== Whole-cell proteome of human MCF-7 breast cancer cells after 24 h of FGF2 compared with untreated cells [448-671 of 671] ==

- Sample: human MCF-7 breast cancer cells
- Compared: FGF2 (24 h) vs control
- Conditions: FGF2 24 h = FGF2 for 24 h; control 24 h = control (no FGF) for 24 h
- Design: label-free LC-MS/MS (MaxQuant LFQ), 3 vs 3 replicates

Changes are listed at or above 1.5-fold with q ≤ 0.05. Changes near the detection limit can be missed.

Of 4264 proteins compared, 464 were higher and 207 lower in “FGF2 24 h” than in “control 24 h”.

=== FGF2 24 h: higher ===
gene	factor
UGDH	1.8×
PTPN12	1.8×
SERF2	1.8×
GABARAPL2	1.8×
PREPL	1.8×
GLA	1.8×
PSMC1	1.8×
GCLM	1.8×
PPID	1.8×
BPNT2	1.8×
TOMM34	1.8×
SEMA3C	1.8×
RTN4	1.8×
CHTOP	1.8×
EVPL	1.8×
EIF2B2	1.8×
TPM4	1.8×
LRATD2	1.8×
MORF4L2	1.8×
VTI1A	1.8×
EIF1	1.8×
DDRGK1	1.8×
CBL	1.8×
DCTN5	1.8×
NECAP1	1.7×
B4GALT3	1.7×
SDE2	1.7×
HECTD1	1.7×
NVL	1.7×
PPP1R11	1.7×
DNAJC1	1.7×
MYL12A/MYL12B/MYL9	1.7×
LYPD3	1.7×
ATP6V1G1	1.7×
FDPS	1.7×
MCFD2	1.7×
CHP1	1.7×
LRRFIP1	1.7×
ASNS	1.7×
PPP1R12A	1.7×
CCDC97	1.7×
DIP2B	1.7×
NIT1	1.7×
EFHD2	1.7×
PSME4	1.7×
FAM177A1	1.7×
IDI1	1.7×
KLC4	1.7×
SSR4	1.7×
MAP7	1.7×
TWF2	1.7×
PPP3R1	1.7×
ATP6V1D	1.7×
ARHGAP5	1.7×
TBK1	1.7×
SRP19	1.7×
INF2	1.7×
SRPRA	1.7×
SPAG9	1.7×
LAMC1	1.7×
GIPC1	1.7×
CSDE1	1.7×
GOLIM4	1.7×
CARMIL1	1.7×
MLKL	1.7×
BORCS7	1.7×
RIOK1	1.7×
SLK	1.7×
VPS37A	1.7×
DCAF13	1.7×
STAU1	1.7×
VCL	1.7×
IREB2	1.7×
SCYL2	1.7×
GPATCH2	1.7×
MREG	1.7×
PSMD2	1.7×
TXNL4B	1.7×
PCYT1A	1.7×
ACP6	1.7×
TNKS1BP1	1.7×
C3orf38	1.7×
OS9	1.7×
GSK3B	1.7×
CORO1C	1.6×
PALS1	1.6×
KCMF1	1.6×
PSMC5	1.6×
IGF2R	1.6×
USO1	1.6×
AIFM2	1.6×
BRK1	1.6×
ARPC5L	1.6×
LPP	1.6×
NOP53	1.6×
TANC2	1.6×
DNAJB1	1.6×
LAMP2	1.6×
GOLGB1	1.6×
CNN2	1.6×
PIK3R4	1.6×
RNF13	1.6×
IRGQ	1.6×
WDR44	1.6×
SF3B4	1.6×
MED15	1.6×
GOLGA5	1.6×
BSG	1.6×
RHEB	1.6×
APLP2	1.6×
LYPLA2	1.6×
CD2AP	1.6×
DNAJC3	1.6×
SPATS2	1.6×
C11orf54	1.6×
BZW1	1.6×
EIF4G1	1.6×
FAM83H	1.6×
HPCAL1/HPCA	1.6×
SHC1	1.6×
UIMC1	1.6×
IRF2BPL	1.6×
ERLEC1	1.6×
EFL1	1.6×
PEA15	1.6×
CHMP4A	1.6×
HM13	1.6×
SMG9	1.6×
CIB1	1.6×
PDLIM7	1.6×
CHCHD2/CHCHD2P9	1.6×
TOM1L2	1.6×
WIPF2	1.6×
WBP2	1.6×
TSC22D1	1.6×
EHBP1L1	1.6×
PLAA	1.6×
TMSB10	1.6×
PBXIP1	1.6×
CD2BP2	1.6×
HSPB8	1.6×
SNAP29	1.6×
VMP1	1.6×
TERF2IP	1.6×
ATG5	1.6×
NCOA3	1.6×
TMEM165	1.6×
TACSTD2	1.6×
DNTTIP2	1.6×
PPP1R9B	1.6×
KPNA4	1.5×
DNAJC2	1.5×
ATP2B1	1.5×
ATP6V0D1	1.5×
ANKHD1	1.5×
YIPF2	1.5×
RBM38/RBM24	1.5×
UCHL3	1.5×
SEC23B	1.5×
MAN2B1	1.5×
CLCC1	1.5×
SIRT6	1.5×
PSMC3	1.5×
STX12	1.5×
PSAP	1.5×
SNX9	1.5×
MINK1	1.5×
TPP1	1.5×
HAUS8	1.5×
ATP6V0A1	1.5×
IGF2BP2	1.5×
LMAN2	1.5×
GCC2	1.5×
FDFT1	1.5×
SPPL2A	1.5×
EBAG9	1.5×
CLIP1	1.5×
PRPF18	1.5×
TRIP10	1.5×
GTF2A1	1.5×
TP53BP1	1.5×
CHMP5	1.5×
LYSMD1	1.5×
LGALS1	1.5×
SF3B2	1.5×
DNAAF2	1.5×
ATP6V1A	1.5×
NEU1	1.5×
BET1	1.5×
BRAP	1.5×
ARFIP1	1.5×

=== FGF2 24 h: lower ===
gene	factor
SAMHD1	1.5×
TBL2	1.5×
DHX16	1.5×
ISOC1	1.5×
BCS1L	1.5×
CDK2	1.5×
CGGBP1	1.5×
GPD1L	1.5×
ALDH6A1	1.5×
MRPL15	1.5×
FANCI	1.5×
SCML2	1.5×
RTF1	1.5×
GSTM3	1.5×
MSH2	1.5×
RPL7A	1.5×
SDC4	1.5×
ALDH4A1	1.5×
GNA11	1.5×
ECI1	1.5×
POLD2	1.5×
HECTD3	1.5×
NPEPPS	1.5×
CBX3	1.5×
TMTC3	1.5×
CNP	1.5×
PBRM1	1.5×
MMUT	1.5×
TOP2B	1.5×
TP53I11	1.5×
DECR2	1.5×
TSN	1.5×
ALDH7A1	1.5×